# Plasmodium falciparum PF3D7_0321400 (Protein kinase, putative)

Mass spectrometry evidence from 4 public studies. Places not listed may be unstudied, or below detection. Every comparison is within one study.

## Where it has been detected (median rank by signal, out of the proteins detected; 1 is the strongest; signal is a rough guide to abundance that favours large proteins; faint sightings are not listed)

  cultured cells (Plasmodium falciparum with Homo sapiens) | rank 570 of 2500 (1 study)
  gametocytes | rank 1700 of 4300 (1 study)
  cultured cells | rank 1800 of 3800 (2 studies, 1500 to 2000)
  asexual blood stage (Plasmodium falciparum with Homo sapiens) | rank 3400 of 5900 (1 study)